== UBE2K – E2 ubiquitin-conjugating enzyme, Gallus gallus ==

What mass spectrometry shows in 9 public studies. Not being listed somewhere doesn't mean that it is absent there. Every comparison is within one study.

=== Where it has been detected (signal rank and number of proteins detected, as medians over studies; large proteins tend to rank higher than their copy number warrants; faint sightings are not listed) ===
• brain  rank 370 of 6300 (1 study)
• chondrogenic micromass culture  rank 730 of 5900 (1 study)
• liver  rank 1200 of 5300 (1 study)
• bursa of Fabricius (Gallus gallus with Reticuloendotheliosis virus)  rank 1400 of 5600 (1 study)
• skeletal muscle  rank 640 of 1000 (1 study)
• midbrain  rank 1600 of 5800 (1 study)
• DT40 cells  rank 1700 of 5100 (2 studies, 1600 to 1800)

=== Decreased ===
• chondrogenic micromass cultures from chicken embryonic limb bud chondroprogenitor cells; day 15 vs day 1 of chondrogenic culture: 2.2-fold (n=3)
• chondrogenic micromass cultures from chicken embryonic limb bud chondroprogenitor cells; day 6 vs day 1 of chondrogenic culture: 2.2-fold (n=3)

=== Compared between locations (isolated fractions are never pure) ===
• Gallus gallus embryo cells; migrasomes (trypsin) vs cell body: 1.4-fold lower (n=2)